Phosphorylation sites in long-term estrogen-deprived versus parental MCF7 breast cancer cells

Long-term estrogen-deprived (LTED) MCF7 cells model resistance to aromatase inhibitors, having been adapted to grow without estradiol. LTED and parental cells were serum-starved for 24 hours and left unstimulated, and phosphopeptides were enriched by iron-based metal affinity chromatography before measurement. The study focuses on p21-activated kinase 1 (PAK1), a RAC/CDC42-activated kinase implicated in endocrine resistance.

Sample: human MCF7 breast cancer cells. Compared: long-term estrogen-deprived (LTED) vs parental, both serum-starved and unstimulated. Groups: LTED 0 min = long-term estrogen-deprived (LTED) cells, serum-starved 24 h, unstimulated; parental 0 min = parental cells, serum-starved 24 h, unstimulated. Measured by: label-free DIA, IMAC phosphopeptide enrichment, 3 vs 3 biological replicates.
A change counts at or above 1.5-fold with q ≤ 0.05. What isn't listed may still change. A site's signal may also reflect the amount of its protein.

Of 10985 phosphorylation sites tested, 211 were higher and 132 lower in “LTED 0 min” than in “parental 0 min”.

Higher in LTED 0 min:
gene name	residue	accession	fold	same direction in
PGAM1	S23	P18669	94-fold	3/3
ACACA	S1263	Q13085	57-fold	3/3
KIF1A	S1337	Q12756	45-fold	3/3
USP8	S452	P40818	43-fold	3/3
USP8	T692	P40818	40-fold	3/3
GOLIM4	S364	O00461	30-fold	3/3
ACLY	S1100	P53396	29-fold	3/3
FLNA	T2599	P21333	28-fold	3/3
MYO5A	S1452	Q9Y4I1	27-fold	3/3
ARPP19	S23	P56211	24-fold	3/3
NUCB2	S332	P80303	23-fold	3/3
LEO1	S66	Q8WVC0	19-fold	3/3
ARFGEF3	S471	Q5TH69	18-fold	3/3
RHOC	S152	P08134	18-fold	3/3
NEO1	S1194	Q92859	18-fold	3/3
LYSMD2	S29	Q8IV50	18-fold	3/3
USP8	S718	P40818	17-fold	3/3
USP8	T577	P40818	17-fold	3/3
JPH1	T448	Q9HDC5	17-fold	3/3
JPH1	S452	Q9HDC5	17-fold	3/3
NHSL3	S145	Q9P206	16-fold	3/3
ARHGAP29	S171	Q52LW3	16-fold	3/3
BAD	S99	Q92934	16-fold	3/3
LYSMD2	S24	Q8IV50	15-fold	3/3
FLNA	T2336	P21333	15-fold	3/3
HMGB3	S98	O15347	15-fold	3/3
FLNA	S1630	P21333	15-fold	3/3
USP8	S392	P40818	15-fold	3/3
ARHGAP29	S949	Q52LW3	15-fold	3/3
MAP2	S1653	P11137	13-fold	3/3
USP8	S153	P40818	13-fold	3/3
DMXL2	S326	Q8TDJ6	13-fold	3/3
PREX1	S1001	Q8TCU6	12-fold	3/3
PAK1	S144	Q13153	12-fold	3/3
DMXL2	S473	Q8TDJ6	12-fold	3/3
DCLK1	S352	O15075	12-fold	3/3
HECTD1	S1772	Q9ULT8	12-fold	3/3
DIP2C	S89	Q9Y2E4	11-fold	3/3
LEO1	S608	Q8WVC0	11-fold	3/3
EMD	S8	P50402	11-fold	3/3
CAMK2G	S280	Q13555	10-fold	2/2
CASKIN1	S755	Q8WXD9	9.9-fold	3/3
DCLK1	S2	O15075	9.8-fold	3/3
RIMS2	S400	Q9UQ26	9.7-fold	3/3
MYO5A	S600	Q9Y4I1	9.6-fold	3/3
JPH1	T461 and/or S465	Q9HDC5	9.5-fold	3/3
GDAP1	S11	Q8TB36	9.4-fold	3/3
PNPO	S241	Q9NVS9	9.2-fold	2/2
PREX1	S1272	Q8TCU6	9.1-fold	3/3
HEATR5A	S1647	Q86XA9	9.1-fold	3/3
ARHGAP5	S1173	Q13017	9-fold	3/3
ARHGAP5	S1176	Q13017	9-fold	3/3
ARPP19	S104	P56211	9-fold	3/3
LEO1	S212	Q8WVC0	8.9-fold	3/3
SIPA1L2	S148	Q9P2F8	8.8-fold	3/3
MTMR10	S751	Q9NXD2	8.7-fold	3/3
CRTC3	S62	Q6UUV7	8.6-fold	2/2
MAP2	T1649	P11137	8.4-fold	3/3
JPH1	S469	Q9HDC5	8.3-fold	3/3
FLNA	S2152	P21333	8.3-fold	3/3
TGFB1I1	S137	O43294	8.1-fold	3/3
LEO1	S220	Q8WVC0	8.1-fold	3/3
POLR1F	S316	Q3B726	8-fold	3/3
JPH1	S216	Q9HDC5	8-fold	3/3
MAPK3	T202	P27361	7.8-fold	3/3
ACSL3	S683	O95573	7.7-fold	3/3
DMXL2	S1984	Q8TDJ6	7.6-fold	3/3
LIMCH1	S718	Q9UPQ0	7.6-fold	3/3
NUCB1	S369	Q02818	7.5-fold	3/3
FLNA	S2158	P21333	7.4-fold	3/3
MAT2A	S384	P31153	7.3-fold	3/3
GIPC1	T104	O14908	7.3-fold	3/3
SRGAP3	S908	O43295	7.3-fold	3/3
POLR2M	S72	P0CAP2	7.2-fold	3/3
MARCKS	S170	P29966	7.2-fold	3/3
EIF4B	S409	P23588	7.2-fold	3/3
MAPK1	T190	P28482	7.1-fold	3/3
MAPK1	T185	P28482	7.1-fold	3/3
MAPK3	T207	P27361	7.1-fold	3/3
MARCKS	S167	P29966	6.9-fold	3/3
BZW1	S391	Q7L1Q6	6.8-fold	3/3
TRPM7	S101	Q96QT4	6.8-fold	3/3
LRRFIP2	S18	Q9Y608	6.8-fold	3/3
SYTL3	S185	Q4VX76	6.8-fold	3/3
FARP1	T24	Q9Y4F1	6.7-fold	3/3
PHF14	S25	O94880	6.7-fold	2/2
SLC24A3	S308	Q9HC58	6.7-fold	3/3
PREX1	S1159	Q8TCU6	6.7-fold	3/3
LAP3	S238	P28838	6.6-fold	3/3
ATG16L1	S289 and/or S290	Q676U5	6.6-fold	3/3
LEO1	S154	Q8WVC0	6.5-fold	3/3
RABGAP1	S360	Q9Y3P9	6.4-fold	3/3
FAM110B	S301	Q8TC76	6.4-fold	3/3
SHTN1	S249	A0MZ66	6.4-fold	3/3
FLNA	S2327	P21333	6.4-fold	3/3
PGRMC2	S208	O15173	6.4-fold	3/3
SHTN1	S101	A0MZ66	6.3-fold	3/3
UBR7	S190	Q8N806	6.3-fold	3/3
LEO1	S151	Q8WVC0	6.3-fold	3/3
RPS27A	S65	P62979	6.2-fold	3/3
SLC20A2	S256 and/or S259	Q08357	6.1-fold	3/3
FEZ1	S316	Q99689	6.1-fold	3/3
DMXL2	S1400	Q8TDJ6	6.1-fold	3/3
CLMN	S635	Q96JQ2	6.1-fold	3/3
SLC27A2	T577	O14975	6.1-fold	3/3
USP14	S143	P54578	6.1-fold	3/3
MAP3K4	S1252	Q9Y6R4	6-fold	3/3
POLR1F	S60	Q3B726	6-fold	3/3
DOCK10	S1318	Q96BY6	5.9-fold	3/3
LEO1	S246 and/or S254 and/or S261	Q8WVC0	5.9-fold	3/3
ACACA	S80	Q13085	5.9-fold	3/3
FARP1	S427	Q9Y4F1	5.8-fold	3/3
H3-4	S29	Q16695	5.8-fold	3/3
FLNA	S1084	P21333	5.8-fold	3/3
PIP4P1	S162	Q86T03	5.8-fold	3/3
ATG16L1	S287	Q676U5	5.7-fold	3/3
ACACA	S25	Q13085	5.6-fold	3/3
TSC22D4	S279	Q9Y3Q8	5.6-fold	3/3
MARCKS	T143	P29966	5.4-fold	3/3
STMN1	S16	P16949	5.4-fold	3/3
TTC9	S105	Q92623	5.4-fold	3/3
VAPA	S65	Q9P0L0	5.4-fold	3/3
GLCCI1	S406	Q86VQ1	5.4-fold	3/3
AHNAK	S4540	Q09666	5.4-fold	3/3
GLCCI1	S223	Q86VQ1	5.4-fold	3/3
PAK2	T143	Q13177	5.3-fold	3/3
HMGCS1	T465 and/or Y466 and/or T471	Q01581	5.2-fold	3/3
HMGCS1	S495	Q01581	5.2-fold	3/3
APMAP	T19	Q9HDC9	5.2-fold	3/3
ACLY	S455	P53396	5.2-fold	3/3
SIPA1L2	S1488	Q9P2F8	5.2-fold	3/3
LYSMD2	S5	Q8IV50	5.2-fold	3/3
LEO1	T629	Q8WVC0	5.1-fold	3/3
LRCH4	S313	O75427	5-fold	3/3
ERGIC3	S116	Q9Y282	5-fold	3/3
NEMP1	S368	O14524	5-fold	3/3
MATR3	S195	P43243	5-fold	3/3
NSF	S207	P46459	4.9-fold	3/3
ADSS2	S451	P30520	4.9-fold	3/3
CEP170B	S1114	Q9Y4F5	4.9-fold	3/3
ARHGAP5	S1195	Q13017	4.9-fold	3/3
ANK3	S4342	Q12955	4.9-fold	3/3
SHANK2	S1256	Q9UPX8	4.8-fold	3/3
CARMIL1	S1331	Q5VZK9	4.8-fold	3/3
SHANK2	S1380	Q9UPX8	4.8-fold	3/3
PREX1	S834	Q8TCU6	4.7-fold	3/3
NF1	S2460	P21359	4.7-fold	3/3
UACA	S1353	Q9BZF9	4.7-fold	3/3
CD2AP	S458	Q9Y5K6	4.6-fold	3/3
SVIL	S1322	O95425	4.6-fold	3/3
LIG1	T195	P18858	4.6-fold	2/2
BAD	S118	Q92934	4.5-fold	3/3
SLC12A6	S1064	Q9UHW9	4.5-fold	3/3
MACF1	S3927	Q9UPN3	4.5-fold	3/3
SYTL2	S562	Q9HCH5	4.5-fold	3/3
BRAF	S151	P15056	4.4-fold	3/3
EMD	S171	P50402	4.4-fold	3/3
HMGCS1	S4	Q01581	4.4-fold	3/3
SH3KBP1	S230	Q96B97	4.4-fold	3/3
ITPKB	S204	P27987	4.4-fold	3/3
HNRNPA1	S4	P09651	4.4-fold	3/3
ARHGAP5	S968	Q13017	4.4-fold	3/3
MPP7	S409	Q5T2T1	4.3-fold	3/3
CHORDC1	T47	Q9UHD1	4.3-fold	3/3
SLC9A1	S703	P19634	4.3-fold	3/3
GLCCI1	S258	Q86VQ1	4.1-fold	3/3
CDK5RAP2	S1238	Q96SN8	4.1-fold	3/3
PTPN13	S345	Q12923	4-fold	3/3
SCFD1	S303	Q8WVM8	4-fold	3/3
LEO1	S658	Q8WVC0	4-fold	3/3
MTOR	S1276	P42345	3.9-fold	3/3
LIMA1	S132	Q9UHB6	3.8-fold	3/3
VAPB	S156	O95292	3.8-fold	3/3
ACACA	S488	Q13085	3.8-fold	3/3
FLNA	S1459	P21333	3.8-fold	3/3
TNS3	S776	Q68CZ2	3.7-fold	3/3
LIMA1	S490	Q9UHB6	3.7-fold	3/3
BRI3BP	S248	Q8WY22	3.7-fold	3/3
LIMA1	S609	Q9UHB6	3.7-fold	3/3
CDS2	S21	O95674	3.7-fold	3/3
CARMIL1	S968	Q5VZK9	3.6-fold	3/3
SHANK2	S960	Q9UPX8	3.6-fold	3/3
SASH1	S813	O94885	3.6-fold	3/3
SYTL2	S571	Q9HCH5	3.6-fold	3/3
HMGN1	S8	P05114	3.6-fold	3/3
FASN	S361	P49327	3.6-fold	3/3
C2CD2L	S411	O14523	3.5-fold	3/3
SIPA1L2	S162	Q9P2F8	3.4-fold	3/3
SHTN1	S467	A0MZ66	3.4-fold	3/3
TMEM40	S137	Q8WWA1	3.3-fold	3/3
LIMA1	S362	Q9UHB6	3.3-fold	3/3
CHCHD3	S50	Q9NX63	3.2-fold	3/3
PTGER4	T221 and/or S222 and/or T225	P35408	3.2-fold	3/3
TNS3	S1441	Q68CZ2	3.2-fold	3/3
ACSS2	S30	Q9NR19	3.2-fold	3/3
DBF4	S413	Q9UBU7	3.2-fold	3/3
ARFGEF3	S2061	Q5TH69	3.2-fold	3/3
LIMA1	S686	Q9UHB6	3.1-fold	3/3
TAOK1	S9	Q7L7X3	3-fold	3/3
CASKIN2	S800	Q8WXE0	3-fold	3/3
WARS1	S467	P23381	3-fold	3/3
SYTL2	S511	Q9HCH5	2.9-fold	3/3
TSC22D4	S306	Q9Y3Q8	2.9-fold	3/3
SIPA1L2	S1244	Q9P2F8	2.8-fold	3/3
LEO1	S630	Q8WVC0	2.7-fold	3/3
AIFM1	S268	O95831	2.6-fold	3/3
SORBS3	S545	O60504	2.6-fold	3/3
TOMM34	S186	Q15785	2.6-fold	3/3
PPFIBP2	S387	Q8ND30	2.5-fold	3/3
FASN	S1411	P49327	2.4-fold	3/3
PGRMC1	S57	O00264	2.4-fold	3/3

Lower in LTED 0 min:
symbol	residue	protein id	fold	same direction in
RNF139	T663	Q8WU17	7500-fold	2/2
PHKA2	S979	P46019	170-fold	2/2
KCNK2	S348	O95069	140-fold	2/2
GREB1	S1193	Q4ZG55	62-fold	2/2
SLC26A2	S12	P50443	56-fold	3/3
GREB1	S1160	Q4ZG55	47-fold	2/2
CELSR2	S2648	Q9HCU4	46-fold	2/2
TNS1	S1281	Q9HBL0	45-fold	2/2
PLEKHA4	S559	Q9H4M7	40-fold	2/2
DNPH1	S123	O43598	37-fold	2/2
DDX41	Y33	Q9UJV9	31-fold	2/2
KIAA1217	T470	Q5T5P2	26-fold	3/3
DOK7	S419	Q18PE1	25-fold	3/3
KLF13	S162	Q9Y2Y9	24-fold	2/2
ADGRL2	S1430	O95490	24-fold	3/3
TACC2	S2072	O95359	21-fold	2/2
SYNPO2	S902	Q9UMS6	21-fold	2/2
SLC7A5	S35	Q01650	20-fold	2/2
CLIC3	S49	O95833	19-fold	2/2
MEX3C	S537	Q5U5Q3	17-fold	2/2
SYNPO2	S906	Q9UMS6	16-fold	2/2
FRMD4A	S604	Q9P2Q2	15-fold	3/3
MOCS2	S20	O96007	14-fold	3/3
IRS1	S1101	P35568	14-fold	3/3
RTKN	S543	Q9BST9	13-fold	3/3
KCNK2	S366	O95069	13-fold	2/2
FRK	Y46	P42685	13-fold	2/2
KIF12	S174	Q96FN5	13-fold	2/2
PLCD3	S496	Q8N3E9	12-fold	3/3
RAPGEFL1	S313	Q9UHV5	12-fold	3/3
NUCKS1	S30	Q9H1E3	11-fold	2/2
SLC26A2	S16	P50443	11-fold	2/2
SALL2	S243	Q9Y467	10-fold	2/2
ABLIM1	S431	O14639	10-fold	3/3
TACC2	S2226	O95359	9.8-fold	3/3
ZNF608	S1453	Q9ULD9	9.3-fold	2/2
MARK3	S583	P27448	9.3-fold	3/3
C1orf226	S73	A1L170	9.3-fold	2/2
S100A16	S2	Q96FQ6	9-fold	3/3
PLCD3	S105	Q8N3E9	9-fold	3/3
NOS1AP	S266	O75052	9-fold	3/3
C1orf226	S223	A1L170	8.9-fold	3/3
N4BP3	S211	O15049	8.6-fold	3/3
PSEN2	S25	P49810	8.6-fold	3/3
C1orf226	S198	A1L170	8.4-fold	3/3
CCDC28B	S46	Q9BUN5	8.3-fold	3/3
ZNF622	S143	Q969S3	8.3-fold	3/3
KCTD3	S711	Q9Y597	8.3-fold	3/3
ASH1L	S1231	Q9NR48	8.1-fold	3/3
SPTBN1	S2319	Q01082	8-fold	3/3
DTX3L	S9	Q8TDB6	7.9-fold	3/3
ASS1	T219	P00966	7.8-fold	3/3
ZNF106	S937	Q9H2Y7	7.8-fold	3/3
POMT2	S41	Q9UKY4	7.7-fold	3/3
STARD13	S314	Q9Y3M8	7.4-fold	3/3
ZNF106	S861	Q9H2Y7	7.4-fold	2/2
SNX5	S22	Q9Y5X3	7.2-fold	2/2
IRS1	S1078	P35568	7.1-fold	3/3
DTX3L	S532	Q8TDB6	6.9-fold	3/3
DLC1	S526	Q96QB1	6.9-fold	3/3
SMG7	S781	Q92540	6.8-fold	3/3
ABLIM1	S706	O14639	6.6-fold	3/3
N4BP3	S176	O15049	6.6-fold	3/3
GPSM2	S483	P81274	6.6-fold	2/2
ZNF608	S964	Q9ULD9	6.4-fold	3/3
DOT1L	S1153	Q8TEK3	6.4-fold	2/2
JMJD1C	S617	Q15652	6.1-fold	2/2
PLEKHG5	T862	O94827	6.1-fold	2/2
RHBDF2	S113	Q6PJF5	6-fold	3/3
MAST4	S1370	O15021	5.8-fold	3/3
IRS1	S531	P35568	5.7-fold	3/3
C1orf226	S18	A1L170	5.6-fold	3/3
C1orf21	S95	Q9H246	5.6-fold	3/3
IRS1	S3	P35568	5.5-fold	3/3
MLLT10	S217	P55197	5.4-fold	2/2
SRC	S17	P12931	5.3-fold	3/3
UNC13D	S150	Q70J99	5.2-fold	2/2
PIEZO1	S1646	Q92508	5.1-fold	3/3
PDHA1	S232	P08559	5-fold	3/3
KLC3	S466	Q6P597	5-fold	3/3
SUGP2	S315	Q8IX01	5-fold	3/3
DLG5	S264	Q8TDM6	5-fold	3/3
MTCL2	S1255	O94964	5-fold	3/3
ATG9A	S828	Q7Z3C6	4.8-fold	3/3
CEP89	S221	Q96ST8	4.8-fold	3/3
IRS1	S636	P35568	4.8-fold	3/3
PIEZO1	S1820	Q92508	4.7-fold	3/3
RIN1	S351	Q13671	4.6-fold	2/2
CRTC2	S433	Q53ET0	4.6-fold	3/3
CRACDL	S113	Q6NV74	4.6-fold	3/3
PFKFB2	S466	O60825	4.6-fold	3/3
FRMD4A	S694	Q9P2Q2	4.6-fold	3/3
IRX2	S186	Q9BZI1	4.5-fold	3/3
CRACDL	S92	Q6NV74	4.5-fold	3/3
ANKRD26	S11	Q9UPS8	4.3-fold	3/3
HIVEP1	S698	P15822	4.3-fold	3/3
ZFC3H1	S1046	O60293	4.3-fold	3/3
DLG5	S295	Q8TDM6	4.3-fold	3/3
RBAK	S78	Q9NYW8	4.2-fold	3/3
RHBDF2	S90	Q6PJF5	4.2-fold	2/2
SLC7A5	S31	Q01650	4.1-fold	2/2
NHSL1	S1089	Q5SYE7	4.1-fold	3/3
PDLIM2	S129	Q96JY6	4.1-fold	3/3
TNKS1BP1	S429	Q9C0C2	4.1-fold	3/3
IRS1	S892	P35568	4.1-fold	3/3
SYNE1	S8305	Q8NF91	4-fold	3/3
CNKSR3	S383	Q6P9H4	3.9-fold	3/3
RTKN	S106	Q9BST9	3.9-fold	3/3
DNAJA1	S335	P31689	3.8-fold	3/3
PFKFB2	S493	O60825	3.8-fold	3/3
PML	S505	P29590	3.7-fold	3/3
PARP14	S33	Q460N5	3.6-fold	3/3
PHLDB1	S324	Q86UU1	3.6-fold	3/3
CRTC2	S613	Q53ET0	3.6-fold	3/3
SLC16A1	S467	P53985	3.6-fold	3/3
KRT18	S42	P05783	3.5-fold	3/3
SGK3	S126 and/or S129	Q96BR1	3.4-fold	3/3
ZFC3H1	S655	O60293	3.4-fold	3/3
KRT18	S100	P05783	3.4-fold	3/3
NCOR2	S2413	Q9Y618	3.4-fold	3/3
ACOX1	S26	Q15067	3.3-fold	3/3
AMPD2	S114	Q01433	3.3-fold	3/3
TEAD2	S260	Q15562	3.2-fold	3/3
SKP1	T131	P63208	3-fold	3/3
PKP3	S331	Q9Y446	3-fold	3/3
SEC24B	S1224	O95487	2.9-fold	3/3
UBAP2L	S609	Q14157	2.8-fold	3/3
SHROOM3	S910	Q8TF72	2.7-fold	3/3
MINK1	S763	Q8N4C8	2.7-fold	3/3
ZNF106	S1328	Q9H2Y7	2.5-fold	3/3
CDK18	S132	Q07002	2.4-fold	3/3
PRKAR2A	S99	P13861	2.3-fold	3/3

BAD S99, a site phosphorylated by AKT and PAK1 that inactivates this pro-apoptotic protein, is higher in LTED cells. Some of the strongest changes, such as those on USP8, GREB1, SLC26A2 and MOCS2, may partly reflect changes in the amount of the protein itself, because site levels are not corrected for protein abundance.